**Proteome of parental human PaTu-T pancreatic ductal adenocarcinoma cells (1 to 196 of 2757)**

PaTu-T is a human pancreatic ductal adenocarcinoma cell line with a mesenchymal phenotype, grown here in DMEM with fetal bovine serum. These parental cells were never exposed to chemotherapy and were cultured in parallel with derivatives made resistant to paclitaxel by stepwise drug escalation. Whole-cell lysates were digested and analysed by label-free tandem mass spectrometry.

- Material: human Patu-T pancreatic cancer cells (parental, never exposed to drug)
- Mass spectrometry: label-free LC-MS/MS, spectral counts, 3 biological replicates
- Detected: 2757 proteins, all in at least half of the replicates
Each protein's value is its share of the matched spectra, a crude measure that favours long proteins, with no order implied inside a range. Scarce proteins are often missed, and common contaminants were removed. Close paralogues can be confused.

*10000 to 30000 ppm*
- AHNAK Neuroblast differentiation-associated protein AHNAK
- EEF1A1 Elongation factor 1-alpha 1

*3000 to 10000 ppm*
- ACTB Actin, cytoplasmic 1
- ACTN4 Alpha-actinin-4
- ALDOA Fructose-bisphosphate aldolase A
- CLTC Clathrin heavy chain 1
- DYNC1H1 Cytoplasmic dynein 1 heavy chain 1
- ENO1 Alpha-enolase
- FASN Fatty acid synthase
- FLNA Filamin-A
- FLNB Filamin-B
- GAPDH Glyceraldehyde-3-phosphate dehydrogenase
- HSP90AA1 Heat shock protein HSP 90-alpha
- HSP90AB1 Heat shock protein HSP 90-beta
- HSPA8 Heat shock cognate 71 kDa protein
- HSPD1 60 kDa heat shock protein, mitochondrial
- KRT18 Keratin, type I cytoskeletal 18
- MYH9 Myosin-9
- PKM Pyruvate kinase PKM
- PLEC Plectin
- PRKDC DNA-dependent protein kinase catalytic subunit
- TLN1 Talin-1
- TUBA1B Tubulin alpha-1B chain
- TUBB4B Tubulin beta-4B chain
- VCP Transitional endoplasmic reticulum ATPase

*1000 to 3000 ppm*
- AARS1 Alanine--tRNA ligase, cytoplasmic
- ACAT2 Acetyl-CoA acetyltransferase, cytosolic
- ACLY ATP-citrate synthase
- ACTN1 Alpha-actinin-1
- ANXA1 Annexin A1
- ANXA2 Annexin A2
- ATIC Bifunctional purine biosynthesis protein ATIC
- ATP1A1 Sodium/potassium-transporting ATPase subunit alpha-1
- ATP2A2 Sarcoplasmic/endoplasmic reticulum calcium ATPase 2
- ATP5F1A ATP synthase F(1) complex subunit alpha, mitochondrial
- ATP5F1B ATP synthase F(1) complex subunit beta, mitochondrial
- CAD Multifunctional protein CAD
- CALR Calreticulin
- CAPN2 Calpain-2 catalytic subunit
- CCT2 T-complex protein 1 subunit beta
- CCT3 T-complex protein 1 subunit gamma
- CCT4 T-complex protein 1 subunit delta
- CCT5 T-complex protein 1 subunit epsilon
- CCT6A T-complex protein 1 subunit zeta
- CCT7 T-complex protein 1 subunit eta
- CCT8 T-complex protein 1 subunit theta
- CFL1 Cofilin-1
- CKAP5 Cytoskeleton-associated protein 5
- CLIC1 Chloride intracellular channel protein 1
- COPA Coatomer subunit alpha
- CSE1L Exportin-2
- DDB1 DNA damage-binding protein 1
- DDX21 Nucleolar RNA helicase 2
- DDX3X ATP-dependent RNA helicase DDX3X
- DHX9 ATP-dependent RNA helicase A
- EEF1D Elongation factor 1-delta
- EEF1G Elongation factor 1-gamma
- EEF2 Elongation factor 2
- EHD1 EH domain-containing protein 1
- EIF3A Eukaryotic translation initiation factor 3 subunit A
- EIF3B Eukaryotic translation initiation factor 3 subunit B
- EIF4A1 Eukaryotic initiation factor 4A-I
- EIF4G1 Eukaryotic translation initiation factor 4 gamma 1
- EIF5A Eukaryotic translation initiation factor 5A-1
- EPRS1 Bifunctional glutamate/proline--tRNA ligase
- FUBP1 Far upstream element-binding protein 1
- G3BP1 Ras GTPase-activating protein-binding protein 1
- GANAB Neutral alpha-glucosidase AB
- GART Trifunctional purine biosynthetic protein adenosine-3
- GCN1 Stalled ribosome sensor GCN1
- GDI2 Rab GDP dissociation inhibitor beta
- GPI Glucose-6-phosphate isomerase
- GSTP1 Glutathione S-transferase P
- H2BC12/H2BC12L/H2BC5/… Histone H2B type 1-K
- H4C1 Histone H4
- HADHA Trifunctional enzyme subunit alpha, mitochondrial
- HDLBP Vigilin
- HMGB1 High mobility group protein B1
- HNRNPA1 Heterogeneous nuclear ribonucleoprotein A1
- HNRNPA2B1 Heterogeneous nuclear ribonucleoproteins A2/B1
- HNRNPH1 Heterogeneous nuclear ribonucleoprotein H
- HNRNPK Heterogeneous nuclear ribonucleoprotein K
- HNRNPL Heterogeneous nuclear ribonucleoprotein L
- HNRNPM Heterogeneous nuclear ribonucleoprotein M
- HNRNPR Heterogeneous nuclear ribonucleoprotein R
- HNRNPU Heterogeneous nuclear ribonucleoprotein U
- HSP90B1 Endoplasmin
- HSPA1A/HSPA1B Heat shock 70 kDa protein 1A
- HSPA4 Heat shock 70 kDa protein 4
- HSPA5 Endoplasmic reticulum chaperone BiP
- HSPA9 Stress-70 protein, mitochondrial
- HSPH1 Heat shock protein 105 kDa
- HYOU1 Hypoxia up-regulated protein 1
- IARS1 Isoleucine--tRNA ligase, cytoplasmic
- ILF2 Interleukin enhancer-binding factor 2
- ILF3 Interleukin enhancer-binding factor 3
- IMPDH2 Inosine-5'-monophosphate dehydrogenase 2
- IPO5 Importin-5
- IPO7 Importin-7
- IQGAP1 Ras GTPase-activating-like protein IQGAP1
- KARS1 Lysine--tRNA ligase
- KHSRP Far upstream element-binding protein 2
- KIF5B Kinesin-1 heavy chain
- KPNB1 Importin subunit beta-1
- KRT8 Keratin, type II cytoskeletal 8
- LARS1 Leucine--tRNA ligase, cytoplasmic
- LDHA L-lactate dehydrogenase A chain
- LMNA Prelamin-A/C
- LRPPRC Leucine-rich PPR motif-containing protein, mitochondrial
- MACF1 Microtubule-actin cross-linking factor 1, isoforms 1/2/3/4/5
- MAP4 Microtubule-associated protein 4
- MARCKS Myristoylated alanine-rich C-kinase substrate
- MCM2 DNA replication licensing factor MCM2
- MCM3 DNA replication licensing factor MCM3
- MKI67 Proliferation marker protein Ki-67
- MSN Moesin
- MTHFD1 C-1-tetrahydrofolate synthase, cytoplasmic
- MYBBP1A Myb-binding protein 1A
- MYH10 Myosin-10
- NAP1L1 Nucleosome assembly protein 1-like 1
- NASP Nuclear autoantigenic sperm protein
- NAT10 RNA cytidine acetyltransferase
- NCL Nucleolin
- NONO Non-POU domain-containing octamer-binding protein
- NPEPPS Puromycin-sensitive aminopeptidase
- NPM1 Nucleophosmin
- NSUN2 RNA cytosine C(5)-methyltransferase NSUN2
- NUMA1 Nuclear mitotic apparatus protein 1
- PA2G4 Proliferation-associated protein 2G4
- PABPC1 Polyadenylate-binding protein 1
- PAICS Bifunctional phosphoribosylaminoimidazole carboxylase/phosphoribosylaminoimidazole succinocarboxamide synthetase
- PARP1 Poly [ADP-ribose] polymerase 1
- PCBP1 Poly(rC)-binding protein 1
- PDIA3 Protein disulfide-isomerase A3
- PDIA4 Protein disulfide-isomerase A4
- PFKP ATP-dependent 6-phosphofructokinase, platelet type
- PFN1 Profilin-1
- PGK1 Phosphoglycerate kinase 1
- PLIN3 Perilipin-3
- PLOD2 Procollagen-lysine,2-oxoglutarate 5-dioxygenase 2
- PPA1 Inorganic pyrophosphatase
- PPIA Peptidyl-prolyl cis-trans isomerase A
- PRDX1 Peroxiredoxin-1
- PRPF19 Pre-mRNA-processing factor 19
- PRPF8 Pre-mRNA-processing-splicing factor 8
- PSMD1 26S proteasome non-ATPase regulatory subunit 1
- PSMD2 26S proteasome non-ATPase regulatory subunit 2
- PTBP1 Polypyrimidine tract-binding protein 1
- RACK1 Small ribosomal subunit protein RACK1
- RPL3 Large ribosomal subunit protein uL3
- RPL4 Large ribosomal subunit protein uL4
- RPL5 Large ribosomal subunit protein uL18
- RPS27A Ubiquitin-ribosomal protein eS31 fusion protein
- RPSA Small ribosomal subunit protein uS2
- SDHA Succinate dehydrogenase [ubiquinone] flavoprotein subunit, mitochondrial
- SF3B1 Splicing factor 3B subunit 1
- SF3B3 Splicing factor 3B subunit 3
- SND1 Staphylococcal nuclease domain-containing protein 1
- SNRNP200 U5 small nuclear ribonucleoprotein 200 kDa helicase
- SPTAN1 Spectrin alpha chain, non-erythrocytic 1
- SPTBN1 Spectrin beta chain, non-erythrocytic 1
- SQSTM1 Sequestosome-1
- SRRM2 Serine/arginine repetitive matrix protein 2
- STIP1 Stress-induced-phosphoprotein 1
- SYNCRIP Heterogeneous nuclear ribonucleoprotein Q
- TARS1 Threonine--tRNA ligase 1, cytoplasmic
- TCP1 T-complex protein 1 subunit alpha
- TFRC Transferrin receptor protein 1
- TGM2 Protein-glutamine gamma-glutamyltransferase 2
- TKT Transketolase
- TMPO Lamina-associated polypeptide 2, isoform alpha
- TPI1 Triosephosphate isomerase
- TPR Nucleoprotein TPR
- TRIM28 Transcription intermediary factor 1-beta
- TUBA1C Tubulin alpha-1C chain
- TUBB Tubulin beta chain
- TUBB6 Tubulin beta-6 chain
- TUFM Elongation factor Tu, mitochondrial
- TXNRD1 Thioredoxin reductase 1, cytoplasmic
- UAP1 UDP-N-acetylhexosamine pyrophosphorylase
- UBA1 Ubiquitin-like modifier-activating enzyme 1
- UBAP2L Ubiquitin-associated protein 2-like
- UBR4 E3 ubiquitin-protein ligase UBR4
- UPF1 Regulator of nonsense transcripts 1
- VARS1 Valine--tRNA ligase
- VCL Vinculin
- VDAC1 Non-selective voltage-gated ion channel VDAC1
- VDAC2 Non-selective voltage-gated ion channel VDAC2
- VIM Vimentin
- WDR1 WD repeat-containing protein 1
- XPO1 Exportin-1
- XRCC5 X-ray repair cross-complementing protein 5
- XRCC6 X-ray repair cross-complementing protein 6
- YBX1 Y-box-binding protein 1
- YWHAE 14-3-3 protein epsilon
- ZNF185 Zinc finger protein 185

Large scaffolding and cytoskeletal proteins such as AHNAK, filamins, plectin and dynein heavy chain rank at the top, alongside translation factors, chaperones and glycolytic enzymes. Spectral counting favours long proteins, which partly explains the prominence of these giant proteins. The epithelial keratins 8 and 18 are detected at levels similar to vimentin, consistent with a carcinoma line showing mesenchymal features.